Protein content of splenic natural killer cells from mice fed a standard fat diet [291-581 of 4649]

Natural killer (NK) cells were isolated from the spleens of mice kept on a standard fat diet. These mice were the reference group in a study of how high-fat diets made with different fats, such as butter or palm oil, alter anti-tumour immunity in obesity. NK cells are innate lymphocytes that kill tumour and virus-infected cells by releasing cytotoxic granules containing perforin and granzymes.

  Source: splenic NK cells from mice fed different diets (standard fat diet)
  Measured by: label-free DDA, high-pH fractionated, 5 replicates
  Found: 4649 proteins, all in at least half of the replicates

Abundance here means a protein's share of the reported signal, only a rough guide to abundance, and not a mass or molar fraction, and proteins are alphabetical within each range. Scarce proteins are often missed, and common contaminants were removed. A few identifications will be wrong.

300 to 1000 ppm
gene	protein
Acadl	Long-chain specific acyl-CoA dehydrogenase, mitochondrial
Acly	ATP-citrate synthase
Acot7	Cytosolic acyl coenzyme A thioester hydrolase
Adh5	Alcohol dehydrogenase class-3
Anxa5	Annexin A5
Arhgap45	Rho GTPase-activating protein 45
Atp2a3	Sarcoplasmic/endoplasmic reticulum calcium ATPase 3
Atp5f1c	ATP synthase F(1) complex subunit gamma, mitochondrial
Capn1	Calpain-1 catalytic subunit
Cast	Calpastatin
Cndp2	Cytosolic non-specific dipeptidase
Copb1	Coatomer subunit beta
Coro1c	Coronin-1C
Ddx17	Probable ATP-dependent RNA helicase DDX17
Ddx3x/D1Pas1	ATP-dependent RNA helicase DDX3X
Dek	Protein DEK
Dnajc8	DnaJ homolog subfamily C member 8
Dnm2	Dynamin-2
Eef1b	Elongation factor 1-beta
Eif3c	Eukaryotic translation initiation factor 3 subunit C
Eif5a/Eif5a2	Eukaryotic translation initiation factor 5A-1
Elmo1	Engulfment and cell motility protein 1
Eprs1	Bifunctional glutamate/proline--tRNA ligase
Etfa	Electron transfer flavoprotein subunit alpha, mitochondrial
Fnbp1	Formin-binding protein 1
Ganab	Neutral alpha-glucosidase AB
Gpd2	Glycerol-3-phosphate dehydrogenase, mitochondrial
Gsr	Glutathione reductase, mitochondrial
H2-D1/H2-L	H-2 class I histocompatibility antigen, D-B alpha chain
Hadhb	Trifunctional enzyme subunit beta, mitochondrial
Hcfc1	Host cell factor 1
Hdac1	Histone deacetylase 1
Hdgf	Hepatoma-derived growth factor
Hk1	Hexokinase-1
Hmgn2	Non-histone chromosomal protein HMG-17
Hnrnph1	Heterogeneous nuclear ribonucleoprotein H
Hnrnpul1	Heterogeneous nuclear ribonucleoprotein U-like protein 1
Immt	MICOS complex subunit Mic60
Impa1	Inositol monophosphatase 1
Kars1	Lysine--tRNA ligase
Kcnab2	Voltage-gated potassium channel subunit beta-2
Khdrbs1	KH domain-containing, RNA-binding, signal transduction-associated protein 1
Khsrp	Far upstream element-binding protein 2
Kpnb1	Importin subunit beta-1
Lrrfip1	Leucine-rich repeat flightless-interacting protein 1
Map4	Microtubule-associated protein 4
Mapre1	Microtubule-associated protein RP/EB family member 1
Mecp2	Methyl-CpG-binding protein 2
Mta2	Metastasis-associated protein MTA2
Mthfd1	C-1-tetrahydrofolate synthase, cytoplasmic
Mthfd1l	Monofunctional C1-tetrahydrofolate synthase, mitochondrial
Mybbp1a	Myb-binding protein 1A
Myl12b/Myl9	Myosin regulatory light chain 12B
Nans	N-acetylneuraminate-9-phosphate synthase
Nop56	Nucleolar protein 56
Numa1	Nuclear mitotic apparatus protein 1
Nup210	Nuclear pore membrane glycoprotein 210
Ogdh	2-oxoglutarate dehydrogenase complex component E1
Padi2	Protein-arginine deiminase type-2
Pafah1b1	Platelet-activating factor acetylhydrolase IB subunit beta
Pdia6	Protein disulfide-isomerase A6
Phgdh	D-3-phosphoglycerate dehydrogenase
Ppp1ca	Serine/threonine-protein phosphatase PP1-alpha catalytic subunit
Prdx2	Peroxiredoxin-2
Prdx5	Peroxiredoxin-5, mitochondrial
Prf1	Perforin-1
Prmt1	Protein arginine N-methyltransferase 1
Prpf19	Pre-mRNA-processing factor 19
Psma4	Proteasome subunit alpha type-4
Psmb1	Proteasome subunit beta type-1
Psmd3	26S proteasome non-ATPase regulatory subunit 3
Ptbp1	Polypyrimidine tract-binding protein 1
Ptpn6	Tyrosine-protein phosphatase non-receptor type 6
Raly	RNA-binding protein Raly
Ranbp2	E3 SUMO-protein ligase RanBP2
Rbm3	RNA-binding protein 3
Rcc2	Protein RCC2
Rpl10a	Large ribosomal subunit protein uL1
Rpl13	Large ribosomal subunit protein eL13
Rpl13a	Large ribosomal subunit protein uL13
Rpl14	Large ribosomal subunit protein eL14
Rpl18a	Large ribosomal subunit protein eL20
Rpl23	Large ribosomal subunit protein uL14
Rpl24	Large ribosomal subunit protein eL24
Rpl35	Large ribosomal subunit protein uL29
Rpl9	Large ribosomal subunit protein uL6
Rps15a	Small ribosomal subunit protein uS8
Rps24	Small ribosomal subunit protein eS24
Ruvbl2	RuvB-like 2
Sarnp	SAP domain-containing ribonucleoprotein
Sdha	Succinate dehydrogenase [ubiquinone] flavoprotein subunit, mitochondrial
Septin6	Septin-6
Smarca5	SWI/SNF-related matrix-associated actin-dependent regulator of chromatin subfamily A member 5
Smc3	Structural maintenance of chromosomes protein 3
Snrpd1	Small nuclear ribonucleoprotein Sm D1
Srrm2	Serine/arginine repetitive matrix protein 2
Srsf3	Serine/arginine-rich splicing factor 3
Srsf6	Serine/arginine-rich splicing factor 6
Ssb	Lupus La protein homolog
Stat1	Signal transducer and activator of transcription 1
Stk10	Serine/threonine-protein kinase 10
Stk26	Serine/threonine-protein kinase 26
Stk4	Serine/threonine-protein kinase 4
Suclg1	Succinate--CoA ligase [ADP/GDP-forming] subunit alpha, mitochondrial
Sun2	SUN domain-containing protein 2
Supt16h	FACT complex subunit SPT16
Tapbp	Tapasin
Tcof1	Treacle protein
Tes	Testin
Thrap3	Thyroid hormone receptor-associated protein 3
Tmed10	Transmembrane emp24 domain-containing protein 10
Top2b	DNA topoisomerase 2-beta
Tpp2	Tripeptidyl-peptidase 2
Tubb5	Tubulin beta-5 chain
Twf2	Twinfilin-2
Uggt1	UDP-glucose:glycoprotein glucosyltransferase 1
Vars1	Valine--tRNA ligase
Vdac1	Non-selective voltage-gated ion channel VDAC1
Vdac3	Non-selective voltage-gated ion channel VDAC3
Ywhah	14-3-3 protein eta
Zyx	Zyxin

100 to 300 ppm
gene	name
Acaa2	3-ketoacyl-CoA thiolase, mitochondrial
Acat1	Acetyl-CoA acetyltransferase, mitochondrial
Acin1	Apoptotic chromatin condensation inducer in the nucleus
Actbl2	Beta-actin-like protein 2
Alyref/Alyref2	THO complex subunit 4
Ankrd44	Serine/threonine-protein phosphatase 6 regulatory ankyrin repeat subunit B
Ap1b1	AP-1 complex subunit beta-1
Api5	Apoptosis inhibitor 5
Arcn1	Coatomer subunit delta
Arhgap25	Rho GTPase-activating protein 25
Arhgef1	Rho guanine nucleotide exchange factor 1
Atic	Bifunctional purine biosynthesis protein ATIC
Bcap31	B-cell receptor-associated protein 31
Bin1	Myc box-dependent-interacting protein 1
Bzw1	eIF5-mimic protein 2
Cacybp	Calcyclin-binding protein
Calu	Calumenin
Capn2	Calpain-2 catalytic subunit
Capns1	Calpain small subunit 1
Caprin1	Caprin-1
Cbx1	Chromobox protein homolog 1
Ccar2	Cell cycle and apoptosis regulator protein 2
Cdc5l	Cell division cycle 5-like protein
Cmpk1	UMP-CMP kinase
Copb2	Coatomer subunit beta'
Copg1	Coatomer subunit gamma-1
Coro1b	Coronin-1B
Coro7	Coronin-7
Cs	Citrate synthase, mitochondrial
Cse1l	Exportin-2
Csk	Tyrosine-protein kinase CSK
Cyfip2	Cytoplasmic FMR1-interacting protein 2
Dars1	Aspartate--tRNA ligase, cytoplasmic
Dcps	m7GpppX diphosphatase
Ddb1	DNA damage-binding protein 1
Ddx1	ATP-dependent RNA helicase DDX1
Ddx46	Probable ATP-dependent RNA helicase DDX46
Ddx6	Probable ATP-dependent RNA helicase DDX6
Diaph1	Protein diaphanous homolog 1
Dld	Dihydrolipoyl dehydrogenase, mitochondrial
Dlst	Dihydrolipoyllysine-residue succinyltransferase component of 2-oxoglutarate dehydrogenase complex, mitochondrial
Dock8	Dedicator of cytokinesis protein 8
Dpp3	Dipeptidyl peptidase 3
Eif2s1	Eukaryotic translation initiation factor 2 subunit 1
Eif2s2	Eukaryotic translation initiation factor 2 subunit 2
Eif3b	Eukaryotic translation initiation factor 3 subunit B
Eif3i	Eukaryotic translation initiation factor 3 subunit I
Eif3l	Eukaryotic translation initiation factor 3 subunit L
Eif4b	Eukaryotic translation initiation factor 4B
Eif4g1	Eukaryotic translation initiation factor 4 gamma 1
Erap1	Endoplasmic reticulum aminopeptidase 1
Esd	S-formylglutathione hydrolase
Etf1	Eukaryotic peptide chain release factor subunit 1
Etfb	Electron transfer flavoprotein subunit beta
Farsb	Phenylalanine--tRNA ligase beta subunit
Fen1	Flap endonuclease 1
Fh	Fumarate hydratase, mitochondrial
Fkbp4	Peptidyl-prolyl cis-trans isomerase FKBP4
Fkbp5	Peptidyl-prolyl cis-trans isomerase FKBP5
Flii	Protein flightless-1 homolog
Fth1	Ferritin heavy chain
Fubp1	Far upstream element-binding protein 1
Gatd3	Glutamine amidotransferase-like class 1 domain-containing protein 3, mitochondrial
Gnb1	Guanine nucleotide-binding protein G(I)/G(S)/G(T) subunit beta-1
H2-K1	H-2 class I histocompatibility antigen, K-B alpha chain
Hdlbp	Vigilin
Hmgn5	High mobility group nucleosome-binding domain-containing protein 5
Hprt1	Hypoxanthine-guanine phosphoribosyltransferase
Impdh2	Inosine-5'-monophosphate dehydrogenase 2
Iqgap2	Ras GTPase-activating-like protein IQGAP2
Lmnb2	Lamin-B2
Lnpep	Leucyl-cystinyl aminopeptidase
Luc7l2	Putative RNA-binding protein Luc7-like 2
Macf1	Microtubule-actin cross-linking factor 1, isoforms 1/2/3/4
Mat2a	S-adenosylmethionine synthase isoform type-2
Matr3	Matrin-3
Mbnl1	Muscleblind-like protein 1
Mcm5	DNA replication licensing factor MCM5
Mcm6	DNA replication licensing factor MCM6
Me2	NAD-dependent malic enzyme, mitochondrial
Mical1	[F-actin]-monooxygenase MICAL1
Myo1g	Unconventional myosin-Ig
Nop58	Nucleolar protein 58
Nsfl1c	NSFL1 cofactor p47
Ostf1	Osteoclast-stimulating factor 1
Pcna	Proliferating cell nuclear antigen
Pebp1	Phosphatidylethanolamine-binding protein 1
Pgam1	Phosphoglycerate mutase 1
Phb1	Prohibitin 1
Phb2	Prohibitin-2
Pitpna	Phosphatidylinositol transfer protein alpha isoform
Plek	Pleckstrin
Ppa1	Inorganic pyrophosphatase
Ppid	Peptidyl-prolyl cis-trans isomerase D
Ppm1g	Protein phosphatase 1G
Prdx3	Thioredoxin-dependent peroxide reductase, mitochondrial
Prkacb	cAMP-dependent protein kinase catalytic subunit beta
Prkar1a	cAMP-dependent protein kinase type I-alpha regulatory subunit
Prkcsh	Glucosidase 2 subunit beta
Prps1	Ribose-phosphate pyrophosphokinase 1
Psip1	PC4 and SFRS1-interacting protein
Psmb4	Proteasome subunit beta type-4
Psmb8	Proteasome subunit beta type-8
Psmc1	26S proteasome regulatory subunit 4
Psmc2	26S proteasome regulatory subunit 7
Psmc4	26S proteasome regulatory subunit 6B
Psmc5	26S proteasome regulatory subunit 8
Psmd1	26S proteasome non-ATPase regulatory subunit 1
Psmd11	26S proteasome non-ATPase regulatory subunit 11
Psmd2	26S proteasome non-ATPase regulatory subunit 2
Ptbp3	Polypyrimidine tract-binding protein 3
Ptk2b	Protein-tyrosine kinase 2-beta
Puf60	Poly(U)-binding-splicing factor PUF60
Pycard	Apoptosis-associated speck-like protein containing a CARD
Rangap1	Ran GTPase-activating protein 1
Rars1	Arginine--tRNA ligase, cytoplasmic
Rbm8a	RNA-binding protein 8A
Rhog	Rho-related GTP-binding protein RhoG
Rpl15	Large ribosomal subunit protein eL15
Rpl18	Large ribosomal subunit protein eL18
Rpl19	Large ribosomal subunit protein eL19
Rpl27a	Large ribosomal subunit protein uL15
Rpl28	Large ribosomal subunit protein eL28
Rpl30	Large ribosomal subunit protein eL30
Rpl35a	Large ribosomal subunit protein eL33
Rpn2	Dolichyl-diphosphooligosaccharide--protein glycosyltransferase subunit 2
Rps12	Small ribosomal subunit protein eS12
Rps19	Small ribosomal subunit protein eS19
Rps27l	Small ribosomal subunit protein eS27-like
Rps6ka1	Ribosomal protein S6 kinase alpha-1
Rrbp1	Ribosome-binding protein 1
Rtcb	RNA-splicing ligase RtcB homolog
Ruvbl1	RuvB-like 1
Sars1	Serine--tRNA ligase, cytoplasmic
Sf1	Splicing factor 1
Slc25a11	Mitochondrial 2-oxoglutarate/malate carrier protein
Slc25a12	Electrogenic aspartate/glutamate antiporter SLC25A12, mitochondrial
Snrpd3	Small nuclear ribonucleoprotein Sm D3
Snx5	Sorting nexin-5
Sod2	Superoxide dismutase [Mn], mitochondrial
Sri	Sorcin
Srrt	Serrate RNA effector molecule homolog
Srsf7	Serine/arginine-rich splicing factor 7
Ssr4	Translocon-associated protein subunit delta
Ssrp1	FACT complex subunit SSRP1
St13	Hsc70-interacting protein
Stat3	Signal transducer and activator of transcription 3
Stom	Stomatin
Sucla2	Succinate--CoA ligase [ADP-forming] subunit beta, mitochondrial
Suclg2	Succinate--CoA ligase [GDP-forming] subunit beta, mitochondrial
Sugt1	Protein SGT1 homolog
Supt5h	Transcription elongation factor SPT5
Tardbp	TAR DNA-binding protein 43
Tars1	Threonine--tRNA ligase 1, cytoplasmic
Tcerg1	Transcription elongation regulator 1
Top1	DNA topoisomerase 1
Txnl1	Thioredoxin-like protein 1
Txnrd1	Thioredoxin reductase 1, cytoplasmic
U2af2	Splicing factor U2AF 65 kDa subunit
Uba2	SUMO-activating enzyme subunit 2
Ube2n	Ubiquitin-conjugating enzyme E2 N
Ube2v1	Ubiquitin-conjugating enzyme E2 variant 1
Uqcrc1	Cytochrome b-c1 complex subunit 1, mitochondrial
Usp14	Ubiquitin carboxyl-terminal hydrolase 14
Vav1	Proto-oncogene vav
Vps35	Vacuolar protein sorting-associated protein 35
Vps4b	Vacuolar protein sorting-associated protein 4B
Yars1	Tyrosine--tRNA ligase, cytoplasmic
Zap70	Tyrosine-protein kinase ZAP-70
Znf512	Zinc finger protein 512